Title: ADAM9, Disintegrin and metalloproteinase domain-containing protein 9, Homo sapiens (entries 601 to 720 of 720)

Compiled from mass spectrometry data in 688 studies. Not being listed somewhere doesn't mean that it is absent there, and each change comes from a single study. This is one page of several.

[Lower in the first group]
• immortalized human KM155C25 skeletal muscle satellite cells | differentiation day 4 (96 h) vs proliferating myoblasts (day -1) | 2.7× (n=3)
• early-stage non-small cell lung cancer tumours | large cell neuroendocrine carcinoma vs adenocarcinoma | 1.5× (n=10)
• human MDA-MB-231 breast cancer cells | CASP3 shRNA vs scrambled shRNA, 3 days after transduction | 1.5× (n=2)
• human MDA-MB-231 breast cancer cells | Melbourne Medium vs conventional DMEM, both in 2D culture | 1.9× (n=4)
• extracellular vesicles secreted by human MOLM-14 acute myeloid leukemia cells | 10 nM crenolanib plus 50 nM HPI-1 vs DMSO control | 1.4× (n=3)
• in vitro polarized macrophages derived from blood monocytes of healthy donors | M1 polarization (LPS + IFN-gamma) vs M2 polarization (IL-4 + IL-13) | 1.8× (n=3)
• primary human myotubes differentiated in culture from skeletal muscle myoblasts in serum-free medium | IGF1 supplementation vs none, day 7 of differentiation | 2.3× (n=4)
• primary human myotubes differentiated in culture from skeletal muscle myoblasts in serum-free medium | IGF1 supplementation vs none, day 9 of differentiation | 2.2× (n=4)
• primary human myotubes differentiated in culture from skeletal muscle myoblasts in serum-free medium | day 10 vs day 1 of differentiation, with IGF1 | 3.4× (n=4)
• human RD embryonal rhabdomyosarcoma cells | STAU1 knockdown vs control | 1.7× (n=3)
• human RWPE-1 benign prostate epithelial cells | KSFM vs MEM culture medium in RWPE-1 cells | 1.6× (n=3)
• PMA-differentiated human THP-1 macrophages | MVA infection (4 h) vs mock-infected (4 h) | 1.4× (n=2)
• PMA-differentiated human THP-1 macrophages | MVA infection (12 h) vs mock-infected (12 h) | 1.6× (n=2)
• PMA-differentiated human THP-1 macrophages | MVA infection with cytosine arabinoside (12 h) vs mock-infected (12 h) | 1.8× (n=2)
• PMA-differentiated human THP-1 macrophages | heat-inactivated MVA (12 h) vs mock-infected (12 h) | 1.4× (n=2)
• human U251 glioblastoma cells under continuous temozolomide treatment | temozolomide for 3 days vs untreated | 1.5× (n=5)
• human U251 glioblastoma cells under continuous temozolomide treatment | temozolomide for 6 days vs untreated | 3.1× (n=5)
• human U251 glioblastoma cells under continuous temozolomide treatment | temozolomide for 10 days vs untreated | 1.8× (n=5)

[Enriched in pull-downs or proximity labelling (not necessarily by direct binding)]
• streptavidin pull-downs from human 16HBE bronchial epithelial cells | CAR-BirA BioID vs control construct | 70× (n=4)
• streptavidin pull-downs from human A2780 ovarian cancer cells expressing mycBirA* | mycBirA*-Rab11a vs mycBirA* alone | quantified only in Rab11a (n=4)
• streptavidin pull-downs from human A2780 ovarian cancer cells expressing mycBirA* | mycBirA*-Rab25 vs mycBirA* alone | quantified only in Rab25 (n=4)
• newly synthesized proteins enriched by click chemistry from culture medium of human A375 melanoma cells | AHA-labeled newly synthesized protein enrichment vs methionine-only negative control, both untreated | quantified only in AHA control (n=4)
• anti-HA pull-downs from human A549 cells constitutively expressing HA-tagged proteins | HA-calnexin pull-down vs HA tag alone, mock-infected | quantified only in CNX mock (n=4)
• anti-HA pull-downs from human A549 cells expressing HA-tagged viral proteins | HA-SARS-CoV ORF8 pull-down vs control pull-down | quantified only in SARS ORF8 (n=4)
• PhastID proximity-labeling streptavidin pull-downs from human A549 cells | wild-type KRAS PhastID pull-down vs no-bait control | 36× (n=3)
• PhastID proximity-labeling streptavidin pull-downs from human A549 cells | KRAS G12C PhastID pull-down vs no-bait control | 53× (n=3)
• PhastID proximity-labeling streptavidin pull-downs from human A549 cells | KRAS G12D PhastID pull-down vs no-bait control | 25× (n=3)
• PhastID proximity-labeling streptavidin pull-downs from human A549 cells | KRAS G12V PhastID pull-down vs no-bait control | 4.7× (n=3)
• streptavidin pull-downs of biotinylated proteins from CD9-knockout human A549 lung epithelial cells | CD9-TurboID vs cytosolic TurboID, 240 min biotin | 21× (n=3)
• surface-biotinylated proteins from immortalized human astrocyte cell line | biotin-labelled surface pull-down vs no-biotin control | 20× (n=3)
• streptavidin pull-downs of surface proximity-biotinylated proteins from human BLM melanoma cells | anti-PD-L1 proximity biotinylation pull-down vs IgG1 isotype control | 5.4× (n=3)
• anti-HA pull-downs of lysate from human BT549 breast cancer cells | HA-Ub-VME probe pull-down vs no-probe control | 2× (n=2)
• tagged-bait pull-downs from human Flp-In T-REx 293 cells | ADAR1 p110 EAA mutant bait vs GFP control bait, interferon treated | quantified only in p110 EAA IFN (n=3)
• tagged-bait pull-downs from human Flp-In T-REx 293 cells | ADAR1 p150 EAA mutant bait vs GFP control bait, interferon treated | quantified only in p150 EAA IFN (n=3)
• streptavidin pull-downs from human HCT116 cells | RPN11-biotin pull-down vs untagged wild-type control, not crosslinked | quantified only in RPN11 bait (n=2)
• BirA*-FLAG bait BioID streptavidin pull-downs from human Flp-In T-REx 293 cells | Kir2.1 wild-type BioID vs transmembrane control BioID | quantified only in Kir2.1 WT (n=3)
• BirA*-FLAG bait BioID streptavidin pull-downs from human Flp-In T-REx 293 cells | Kir2.1 Δ314-315 mutant BioID vs transmembrane control BioID | quantified only in Kir2.1 mutant (n=3)
• biotin-labeled proteins captured on StrepTactin from PIGS-HRD1-CD55 triple-knockout human HEK293 cells stably expressing TurboID fused to a GPI-attachment signal peptide | TurboID-CD48 signal peptide labeling vs TurboID-CD59 signal peptide labeling | 2.9× (n=2, technical repeats)
• streptavidin pull-downs of APEX2-biotinylated proteins from human HEK293 Flp-In cells | DOR-APEX2 pull-down vs cytoplasmic GFP-APEX2 pull-down, both with non-targeting siRNA | 18× (n=3)
• culture medium of human 293T cells | biotinylated glycoproteins vs non-biotinylated background, parental cells | quantified only in PAR secretome (n=4)
• culture medium of human 293T cells | biotinylated glycoproteins vs non-biotinylated background, TECPR2 mutant cells | quantified only in MUT secretome (n=4)
• streptavidin pull-downs from ER membrane fractions of human HEK293T cells treated with oleic acid | TurboID-TMEM120A vs TurboID-NES | 9.2× (n=3)
• GFP-Trap pull-downs from lentivirally transduced human HUVECs | mEGFP-SEC22B pull-down vs mEGFP alone pull-down | 11× (n=3)
• streptavidin pull-downs of newly synthesized extracellular matrix proteins from human NCI-H358 lung carcinoma cells grown in decellularized rat lung scaffolds | Ac4GalNAz-labelled pull-down vs vehicle (DMSO) pull-down | 2.4× (n=3)
• streptavidin pull-downs from patient-derived glioblastoma culture U3047MG | endocytosed biotinylated capture vs control capture, hypoxia | 9.8× (n=3)
• NeutrAvidin pull-downs from polarized human T84 cell monolayers on transwell inserts | basolateral biotinylated pull-down vs non-biotinylated background | 14× (n=4)
• streptavidin pull-downs from human U87MG glioma cells | surface-biotinylated capture vs control capture, normoxia | 37× (n=3)
• streptavidin pull-downs from human U87MG glioma cells | surface-biotinylated capture vs control capture, hypoxia | 28× (n=3)
• streptavidin pull-downs from human U87MG glioma cells | endocytosed biotinylated capture vs control capture, normoxia | 32× (n=3)
• streptavidin pull-downs from human U87MG glioma cells | endocytosed biotinylated capture vs control capture, hypoxia | 45× (n=3)
• streptavidin pull-downs of biotinylated proteins from human umbilical vein endothelial cells (HUVEC) | Rab27a-APEX2 pull-down vs NES-APEX2 pull-down | 2.3× (n=3)
• streptavidin pull-downs of biotinylated proteins from human umbilical vein endothelial cells (HUVEC) | Rab3b-APEX2 pull-down vs NES-APEX2 pull-down | 2.1× (n=3)

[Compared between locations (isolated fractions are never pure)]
• Homo sapiens | embryonal carcinoma cells vs foreskin fibroblasts | quantified only in Fibroblasts (n=3)
• Homo sapiens cardiac progenitor cells extracellular vesicles | P2 subpopulation vs unfractionated bulk sEVs | 2.3× higher (n=4)
• small extracellular vesicles from human cardiac progenitor cell cultures, SEC-separated | P3 vs P2 subpopulation | 4.2× lower (n=4)
• Homo sapiens cerebrospinal fluid | extracellular vesicles vs input CSF | quantified only in input CSF (n=2, technical repeats)
• conditioned medium of human DiFi colorectal cancer cells | exomeres vs extracellular vesicle pellet, 2D culture | 4.9× lower (n=3)
• conditioned medium of human DiFi colorectal cancer cells | supermeres vs extracellular vesicle pellet, 2D culture | 2.9× lower (n=3)
• conditioned medium of human DiFi colorectal cancer cells grown in a 3D hollow-fiber bioreactor | non-vesicular fraction vs small EVs | 12× lower (n=4)
• Homo sapiens | fibroblasts vs embryonic stem cells | 2.2× higher (n=3)
• Homo sapiens | fibroblasts vs iPSCs | 7.6× higher (n=3)
• Homo sapiens | foreskin fibroblasts vs H9 embryonic stem cells | 3.6× higher (n=3)
• Homo sapiens | foreskin fibroblasts vs HS980 embryonic stem cells | 3.1× higher (n=3)
• Homo sapiens HBMEC/ciB cells | plasma membrane vs crude membrane in HBMEC/ciB cells | 1.7× higher (n=3)
• human HEK293T cells expressing cleavable epitope-tagged REEP5 | microsomes vs cell lysate | 2.6× higher (n=3)
• Homo sapiens | hepatic stellate cells vs hepatocytes | quantified only in Stellate cells (n=3)
• Homo sapiens | HepG2 cells vs PH5CH hepatocytes | 2.7× lower (n=3)
• Homo sapiens | HT-29 cells vs iPSCs | 4.9× higher (n=3)
• Homo sapiens | HUVECs vs iPSCs | 16× higher (n=3)
• Homo sapiens | KURAMOCHI vs NIHOVCAR3 cells | 2.7× lower (n=6)
• extracellular vesicles from human MDA-MB-231 breast cancer cells | MoVes vs small EVs | 1.7× higher (n=3)
• serum-free conditioned medium of human MRC5 lung fibroblasts | extracellular vesicle fraction vs soluble factor fraction | 8.8× higher (n=5)
• human neural stem cells | nucleus vs cytosol | 1.9× higher (n=4)
• Homo sapiens | ductal organoids vs exocrine tissue | quantified only in Ductal organoids (n=2)
• Homo sapiens | PC3 vs 22RV1 cells, both vehicle controls in full medium | 2.6× lower (n=2)
• Homo sapiens | RKO cells vs iPSCs | 2.3× higher (n=3)
• Homo sapiens | fibroblast-like synoviocytes vs mesenchymal stromal cells | 2× higher (n=5)
• Homo sapiens trophectoderm stem cells | extracellular vesicles vs whole cell lysate | quantified only in EVs (n=6)

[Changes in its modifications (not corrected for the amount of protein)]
• K741 ubiquitination (GlyGly-Lys) (Q13443): human A549-ACE2 cells | SARS-CoV-2 infection (24 h) vs mock | quantified only in SARS-CoV-2 24 h (n=4)
• S738 phosphorylation (Q13443): human PANC-1 pancreatic carcinoma cells | vvDD-IL2 vaccinia virus infection vs mock | 2× higher (n=4)
• S752 phosphorylation (Q13443): human PANC-1 pancreatic carcinoma cells | vvDD-IL2 vaccinia virus infection vs mock | 1.4× higher (n=4)
• S752 phosphorylation (Q13443): human retinal pigment epithelial cells | USP7 inhibitor (2 h) vs untreated | 1.4× lower (n=3)
• S752 phosphorylation (Q13443): human retinal pigment epithelial cells | okadaic acid vs untreated | 1.6× lower (n=3)
• S758 phosphorylation (Q13443): washed blood platelets from healthy adult volunteers | CRP-XL (10 µg/ml, 5 min) vs resting | 1.3× lower (n=5)
• S758 phosphorylation (Q13443): human coronary artery endothelial cells in culture | VEGFA (15 min) vs untreated | 2.2× lower (n=4)
• S758 phosphorylation (Q13443): human HEK293 cells | 14H SGK inhibitor vs DMSO, both with IGF1 | 2.3× lower (n=3)
• S758 phosphorylation (Q13443): human MDA-MB-231 breast cancer cells | 500 nM HSND80 (4 h) vs DMSO | 2.7× lower (n=4)
• S758 phosphorylation (Q13443): human retinal pigment epithelial cells | USP7 inhibitor (2 h) vs untreated | 1.3× lower (n=3)
• S758 phosphorylation (Q13443): human retinal pigment epithelial cells | USP7 inhibitor (4 h) vs untreated | 1.4× lower (n=2)
• S758 phosphorylation (Q13443): human retinal pigment epithelial cells | okadaic acid vs untreated | 1.4× lower (n=3)
• S758 phosphorylation (Q13443): differentiated human SGBS adipocytes at day 12 | 2 µM rosiglitazone vs solvent control | 2.2× lower (n=4)
• S758 phosphorylation (Q13443): differentiated human SGBS adipocytes at day 12 vs human SGBS preadipocytes | differentiated adipocytes (solvent) vs preadipocytes | 2.2× higher (n=4)
• S758 phosphorylation (Q13443): human pluripotent stem cells differentiating into cerebral organoids | 8 days vs 0 min of differentiation | 1.6× higher (n=4)
• S758 phosphorylation (Q13443): human SU-DHL-4 cells | additional 10% serum (10 min) vs untreated | 4.9× lower (n=4)
• S758 phosphorylation (Q13443): human SW-480 colorectal adenocarcinoma cells | LB-100 (4 µM, 12 h) vs untreated | 1.5× lower (n=4)
• S758 and/or T761 phosphorylation (Q13443): human foreskin fibroblast HFF-1 cells | monkeypox virus infection (12 h) vs mock | 1.7× higher (n=5)
• S758 and/or T761 phosphorylation (Q13443): human foreskin fibroblast HFF-1 cells | monkeypox virus infection (24 h) vs mock | 2.3× higher (n=5)
• S758 and/or T761 phosphorylation (Q13443): orthotopic xenograft tumours of human HPAF-II pancreatic cancer cells in NSG mice | ETC-159 (56 h) vs vehicle | 1.5× higher (n=5)
• S799 phosphorylation (Q13443): human cardiac myocytes (HCM) in culture | 10% serum (10 min) vs untreated | 2.1× lower (n=4)
• S799 phosphorylation (Q13443): human OVCAR5 ovarian cancer cells | cisplatin for 24 h vs untreated, V5 control cells | 3× lower (n=4)
• S817 phosphorylation (Q13443): human A549 cells | HBSS starvation (1 h) vs fed DMEM | 2.3× lower (n=6)
• T735 phosphorylation (Q13443): human pancreatic ductal adenocarcinoma cells | copanlisib (24 h) vs vehicle control (24 h) | 4.5× lower (n=3)
• T735 phosphorylation (Q13443): human pancreatic ductal adenocarcinoma cells | copanlisib plus subasumstat (24 h) vs vehicle control (24 h) | 3.5× lower (n=3)
• T735 phosphorylation (Q13443): human retinal pigment epithelial cells | USP7 inhibitor (2 h) vs untreated | 1.6× lower (n=3)
• T761 phosphorylation (Q13443): human HCT116 cells | Salmonella infection (30 min) vs uninfected | 2× lower (n=3)
• T761 phosphorylation (Q13443): human HEK293 cells | 14H SGK inhibitor vs DMSO, both with IGF1 | 2.5× lower (n=3)
• T761 phosphorylation (Q13443): human pancreatic tissue | pancreatic tumor vs non-tumor tissue | 4.1× higher (n=15)
• T761 phosphorylation (Q13443): human retinal pigment epithelial cells | USP7 inhibitor (2 h) vs untreated | 1.4× lower (n=3)
• T761 phosphorylation (Q13443): human retinal pigment epithelial cells | USP7 inhibitor (4 h) vs untreated | 1.5× lower (n=2)
• T761 phosphorylation (Q13443): human retinal pigment epithelial cells | okadaic acid vs untreated | 1.4× lower (n=3)
• T761 phosphorylation (Q13443): differentiated human SGBS adipocytes at day 12 vs human SGBS preadipocytes | differentiated adipocytes (solvent) vs preadipocytes | 3.7× higher (n=4)
• T761 phosphorylation (Q13443): human SW620 colorectal carcinoma cells | regorafenib, selumetinib, vemurafenib and GDC-0994 combination vs vehicle | 1.5× lower (n=2)
• T761 phosphorylation (Q13443): human T24 bladder cancer cells | hypoxia and glucose deprivation vs normoxia and glucose-replete | 2.7× lower (n=3)
• Y769 phosphotyrosine (Q13443): washed blood platelets from healthy adult volunteers | CRP-XL (10 µg/ml, 5 min) vs resting | 2.1× higher (n=5)
• Y769 phosphorylation (Q13443): human cardiac myocytes (HCM) in culture | 10% serum (10 min) vs untreated | 3.8× lower (n=4)
• Y769 phosphorylation (Q13443): human pancreatic tissue | pancreatic tumor vs non-tumor tissue | 9.5× higher (n=15)
• Y769 phosphorylation (Q13443): human RPE-1 retinal pigment epithelial cells | kinase-dead DYRK1A(K188R)-SFB vs wild-type DYRK1A-SFB overexpression | 1.6× lower (n=4)
• Y778 phosphorylation (Q13443): human PANC-1 pancreatic carcinoma cells | vvDD-IL2 vaccinia virus infection vs mock | 1.4× higher (n=4)
• Y778 phosphorylation (Q13443): human RPE-1 retinal pigment epithelial cells | DYRK1A(WT)-SFB overexpression vs parental | 1.4× higher (n=4)
• Y815 phosphotyrosine (Q13443): washed blood platelets from healthy adult volunteers | CRP-XL (10 µg/ml, 5 min) vs resting | 2.2× higher (n=5)